== Nrg3 – Pro-neuregulin-3, membrane-bound isoform in Mus musculus [O35181] ==

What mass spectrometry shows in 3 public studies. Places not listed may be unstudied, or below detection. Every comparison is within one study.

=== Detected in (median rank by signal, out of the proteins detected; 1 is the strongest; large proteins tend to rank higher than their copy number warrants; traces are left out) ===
  cerebrospinal fluid [rank 1400 of 2200 (1 study)]
  cortex [rank 3600 of 6700 (1 study)]

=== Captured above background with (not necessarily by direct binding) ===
  anti-IgLON5 antibody-induced IgLON5 cluster proximity labeling vs control IgG labeling — primary hippocampal neurons from wild-type neonatal mice cultured to DIV12, biotinylated by antibody-guided proximity labeling — quantified only in anti-IgLON5 (n=4)